Uncharacterized protein (CHLRE_01g054850v5) in Chlamydomonas reinhardtii

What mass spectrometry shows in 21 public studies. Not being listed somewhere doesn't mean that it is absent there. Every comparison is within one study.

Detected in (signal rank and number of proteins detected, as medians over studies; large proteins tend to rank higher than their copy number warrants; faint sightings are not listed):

- cultured cells | rank 510 of 2600 (19 studies, middle half 430 to 620)

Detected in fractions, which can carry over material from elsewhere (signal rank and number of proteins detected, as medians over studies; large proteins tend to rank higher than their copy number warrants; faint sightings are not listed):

- cultured cells, thylakoids | rank 590 of 2200 (1 study)

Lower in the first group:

- Chlamydomonas reinhardtii CC-4349 cells grown photoautotrophically; very low CO2 (24 h) vs high CO2, in wild type: 1.6x (n=6)

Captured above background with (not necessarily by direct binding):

- anti-HA pull-downs of plastid ribosomes (uL5c-HA) from Chlamydomonas reinhardtii CC-1690 cells vs anti-HA pull-downs from Chlamydomonas reinhardtii CC-1690 cells without HA-tagged protein; uL5c-HA pull-down vs untagged control, both after 15 min at 40 °C: 8.7x (n=3)